## Sus scrofa XP_020924121.1 60S ribosomal protein L15 isoform X1

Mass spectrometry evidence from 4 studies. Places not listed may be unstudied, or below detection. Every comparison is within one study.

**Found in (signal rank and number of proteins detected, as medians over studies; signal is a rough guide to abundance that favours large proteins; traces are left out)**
- muscle satellite cells: #58 of 2700 (1 study)
- mandibular alveolar bone: #89 of 400 (1 study)
- maxillary alveolar bone: #110 of 430 (1 study)
- skeletal muscle: #620 of 1800 (2 studies, 530 to 710)
- skeletal muscle (thigh): #640 of 1700 (1 study)
- skeletal muscle (upper arm): #670 of 1600 (1 study)
- biceps femoris muscle: #560 of 910 (1 study)
- heart: #1100 of 1700 (1 study)